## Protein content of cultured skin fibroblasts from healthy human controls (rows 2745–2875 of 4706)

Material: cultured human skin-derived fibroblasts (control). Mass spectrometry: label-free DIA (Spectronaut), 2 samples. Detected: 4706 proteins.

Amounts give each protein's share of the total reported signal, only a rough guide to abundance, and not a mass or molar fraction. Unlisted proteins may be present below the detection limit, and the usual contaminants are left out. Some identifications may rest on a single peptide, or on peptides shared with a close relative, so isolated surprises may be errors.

Translocation protein SEC62 (SEC62): 36 ppm; NADH-ubiquinone oxidoreductase chain 1 (MT-ND1): 36 ppm; Oxidized purine nucleoside triphosphate hydrolase (NUDT1): 36 ppm; Protein misato homolog 1 (MSTO1): 36 ppm; Protein yippee-like 5 (YPEL5): 36 ppm; Neurochondrin (NCDN): 36 ppm; Nuclear pore complex protein Nup50 (NUP50): 36 ppm; Centromere/kinetochore protein zw10 homolog (ZW10): 36 ppm; Serine/threonine-protein phosphatase 6 catalytic subunit (PPP6C): 36 ppm; Pre-mRNA 3'-end-processing factor FIP1 (FIP1L1): 36 ppm; DNA repair protein RAD50 (RAD50): 36 ppm; Cytotoxic granule associated RNA binding protein TIA1 (TIA1): 36 ppm; Protein PRRC2A (PRRC2A): 36 ppm; Pinin (PNN): 36 ppm; SEC14-like protein 2 (SEC14L2): 36 ppm.
Actin-binding protein WASF3 (WASF3): 36 ppm; HBS1-like protein (HBS1L): 36 ppm; TRPM8 channel-associated factor 1 (TCAF1): 36 ppm; Protein PML (PML): 36 ppm; Oxysterol-binding protein-related protein 5 (OSBPL5): 36 ppm; Nucleoporin SEH1 (SEH1L): 36 ppm; SNARE-associated protein Snapin (SNAPIN): 36 ppm; Torsin-1A-interacting protein 2 (TOR1AIP2): 36 ppm; Structural maintenance of chromosomes protein 2 (SMC2): 36 ppm; Large ribosomal subunit protein mL66 (MRPS18A): 36 ppm; Alanyl-tRNA editing protein Aarsd1 (AARSD1): 36 ppm; Putative RNA-binding protein Luc7-like 1 (LUC7L): 36 ppm; E3 ubiquitin-protein ligase TRIP12 (TRIP12): 36 ppm; Small ribosomal subunit protein mS23 (MRPS23): 36 ppm; CD109 antigen (CD109): 36 ppm.
CTD nuclear envelope phosphatase 1 (CTDNEP1): 36 ppm; Protein zwilch homolog (ZWILCH): 36 ppm; Acylphosphatase-1 (ACYP1): 36 ppm; Vacuolar protein sorting-associated protein 26C (VPS26C): 36 ppm; Platelet-derived growth factor receptor alpha (PDGFRA): 36 ppm; Vacuolar protein sorting-associated protein 26B (VPS26B): 36 ppm; Pre-rRNA-processing protein TSR1 homolog (TSR1): 36 ppm; Rab3 GTPase-activating protein catalytic subunit (RAB3GAP1): 36 ppm; Galactose mutarotase (GALM): 36 ppm; Alpha-mannosidase 2 (MAN2A1): 36 ppm; Microfibrillar-associated protein 1 (MFAP1): 36 ppm; COMM domain-containing protein 9 (COMMD9): 36 ppm; Protein LSM14 homolog A (LSM14A): 36 ppm; Pseudouridylate synthase 7 homolog (PUS7): 36 ppm; NADH dehydrogenase [ubiquinone] iron-sulfur protein 6, mitochondrial (NDUFS6): 36 ppm.
Exosome complex component CSL4 (EXOSC1): 36 ppm; Ribosome quality control complex subunit TCF25 (TCF25): 35 ppm; Cullin-3 (CUL3): 35 ppm; Tyrosine-protein kinase receptor UFO (AXL): 35 ppm; Huntingtin (HTT): 35 ppm; NADH dehydrogenase [ubiquinone] 1 alpha subcomplex assembly factor 4 (NDUFAF4): 35 ppm; Cytosolic 5'-nucleotidase 3A (NT5C3A): 35 ppm; Threonine--tRNA ligase, mitochondrial (TARS2): 35 ppm; NPC intracellular cholesterol transporter 2 (NPC2): 35 ppm; Nuclear pore complex protein Nup98-Nup96 (NUP98): 35 ppm; GMP reductase 2 (GMPR2): 35 ppm; TBC1 domain family member 13 (TBC1D13): 35 ppm; General transcription factor 3C polypeptide 1 (GTF3C1): 35 ppm; PITH domain-containing protein 1 (PITHD1): 35 ppm; Plasma membrane calcium-transporting ATPase 1 (ATP2B1): 35 ppm.
Enoyl-CoA delta isomerase 2 (ECI2): 35 ppm; Dynein axonemal assembly factor 10 (DNAAF10): 35 ppm; Small ribosomal subunit protein bS16m (MRPS16): 35 ppm; DnaJ homolog subfamily B member 6 (DNAJB6): 35 ppm; E3 ubiquitin-protein ligase TTC3 (TTC3): 35 ppm; SPATS2-like protein (SPATS2L): 35 ppm; Elongator complex protein 2 (ELP2): 35 ppm; Na(+)/H(+) exchange regulatory cofactor NHE-RF2 (NHERF2): 35 ppm; Coordinator of PRMT5 and differentiation stimulator (COPRS): 35 ppm; Ubiquitin carboxyl-terminal hydrolase 39 (USP39): 35 ppm; Vacuolar protein sorting-associated protein 37C (VPS37C): 35 ppm; Vesicle transport protein USE1 (USE1): 35 ppm; Large ribosomal subunit protein uL24m (MRPL24): 35 ppm; Protein wntless homolog (WLS): 35 ppm; Exosome complex component RRP43 (EXOSC8): 35 ppm.
Protein FAM8A1 (FAM8A1): 35 ppm; WD repeat-containing protein 46 (WDR46): 35 ppm; Zinc finger protein 638 (ZNF638): 35 ppm; tRNA N6-adenosine threonylcarbamoyltransferase (OSGEP): 35 ppm; BRCA2 and CDKN1A-interacting protein (BCCIP): 35 ppm; Leucine-rich repeat flightless-interacting protein 2 (LRRFIP2): 35 ppm; Keratin, type II cytoskeletal 7 (KRT7): 34 ppm; Protein prune homolog 2 (PRUNE2): 34 ppm; YTH domain-containing family protein 2 (YTHDF2): 34 ppm; WD repeat-containing protein 13 (WDR13): 34 ppm; Stathmin-2 (STMN2): 34 ppm; Uridine-cytidine kinase 2 (UCK2): 34 ppm; Cleavage stimulation factor subunit 1 (CSTF1): 34 ppm; Cohesin subunit SA-1 (STAG1): 34 ppm; Nucleoporin p58/p45 (NUP58): 34 ppm.
Protein-S-isoprenylcysteine O-methyltransferase (ICMT): 34 ppm; CAP-Gly domain-containing linker protein 2 (CLIP2): 34 ppm; Malonate--CoA ligase ACSF3, mitochondrial (ACSF3): 34 ppm; Methylated-DNA--protein-cysteine methyltransferase (MGMT): 34 ppm; Mitochondrial pyruvate carrier 2 (MPC2): 34 ppm; Inosine-5'-monophosphate dehydrogenase 1 (IMPDH1): 34 ppm; Probable ATP-dependent RNA helicase DDX27 (DDX27): 34 ppm; Transmembrane 9 superfamily member 1 (TM9SF1): 34 ppm; DNA-directed RNA polymerase II subunit RPB2 (POLR2B): 34 ppm; 26S proteasome non-ATPase regulatory subunit 10 (PSMD10): 34 ppm; Deoxyribose-phosphate aldolase (DERA): 34 ppm; Metaxin-2 (MTX2): 34 ppm; Echinoderm microtubule-associated protein-like 4 (EML4): 34 ppm; Prostaglandin E synthase 2 (PTGES2): 34 ppm; Formin-2 (FMN2): 34 ppm.
Sphingosine-1-phosphate phosphatase 1 (SGPP1): 34 ppm; Zinc finger CCCH domain-containing protein 7B (ZC3H7B): 34 ppm; Voltage-dependent calcium channel subunit alpha-2/delta-1 (CACNA2D1): 34 ppm; DDB1- and CUL4-associated factor 7 (DCAF7): 34 ppm; Proto-oncogene tyrosine-protein kinase Src (SRC): 34 ppm; Tubulin-specific chaperone C (TBCC): 34 ppm; WD repeat-containing protein 11 (WDR11): 34 ppm; ATP-dependent (S)-NAD(P)H-hydrate dehydratase (NAXD): 34 ppm; Anaphase-promoting complex subunit 5 (ANAPC5): 34 ppm; Gamma-interferon-inducible protein 16 (IFI16): 34 ppm; TBC1 domain family member 10B (TBC1D10B): 34 ppm; RAB7A-interacting MON1-CCZ1 complex subunit 1 (RIMOC1): 34 ppm; Rho guanine nucleotide exchange factor 7 (ARHGEF7): 34 ppm; Autophagy protein 5 (ATG5): 34 ppm; Prolyl endopeptidase-like (PREPL): 34 ppm.
Programmed cell death 1 ligand 2 (PDCD1LG2): 34 ppm; NADH dehydrogenase [ubiquinone] 1 alpha subcomplex subunit 5 (NDUFA5): 34 ppm; Ubiquitin-protein ligase E3C (UBE3C): 34 ppm; Dimethyladenosine transferase (DIMT1): 34 ppm; Probable RNA-binding protein EIF1AD (EIF1AD): 34 ppm; Unconventional myosin-IXb (MYO9B): 34 ppm; Growth arrest-specific protein 6 (GAS6): 34 ppm; TBC1 domain family member 9B (TBC1D9B): 34 ppm; Protein mago nashi homolog (MAGOH): 33 ppm; U4/U6 small nuclear ribonucleoprotein Prp3 (PRPF3): 33 ppm; Alpha-ketoglutarate-dependent dioxygenase FTO (FTO): 33 ppm.